Title: Small molecules identified in feces of zoo-housed western gorillas (Gorilla gorilla)

Fresh feces from gorillas at a zoological center were suspended in anaerobic buffered saline with glycerol, frozen, and analysed by untargeted liquid chromatography–tandem mass spectrometry. Compounds were named by matching fragment spectra to reference libraries, so the list covers only a small, library-matchable part of the fecal chemistry. The study set out to compare gut metabolomes across mammals with their gut microbial communities.

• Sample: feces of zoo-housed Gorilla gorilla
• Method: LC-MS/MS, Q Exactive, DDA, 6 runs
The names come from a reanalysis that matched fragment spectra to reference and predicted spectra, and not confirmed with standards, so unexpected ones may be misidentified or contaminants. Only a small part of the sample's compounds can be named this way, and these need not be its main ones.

12-Ketolithocholic acid: seen in 6 of 6 runs; Citrulline: seen in 6 of 6 runs; Enterolactone: seen in 6 of 6 runs; Glutamic acid: seen in 6 of 6 runs; Jasmonic acid: seen in 6 of 6 runs; Lithocholic acid: seen in 6 of 6 runs; Loliolide: seen in 6 of 6 runs; Pantothenic acid: seen in 6 of 6 runs; N-Acetylglutamic acid: seen in 5 of 6 runs; Tyrosyl-proline: seen in 4 of 6 runs; Isosakuranetin: seen in 3 of 6 runs; Spermidine: seen in 3 of 6 runs; Arginine: seen in 2 of 6 runs; Azelaic acid: seen in 2 of 6 runs; Enalapril: seen in 2 of 6 runs; Enalaprilat: seen in 2 of 6 runs; FMN: seen in 2 of 6 runs; Glycocholic acid: seen in 2 of 6 runs; N1-Acetylspermidine: seen in 2 of 6 runs; Phenylacetylglutamic acid: seen in 2 of 6 runs; Tetrahydroharman-3-carboxylic acid: seen in 2 of 6 runs; Tyrosine: seen in 2 of 6 runs.

Microbially modified secondary bile acids such as lithocholic and 12-ketolithocholic acid sit alongside plant-derived compounds like enterolactone, a gut-bacterial lignan product, and jasmonic acid, consistent with a plant-rich diet. The blood-pressure drug enalapril and its active metabolite enalaprilat were found in some animals and most likely reflect veterinary treatment, which was recorded for these zoo animals.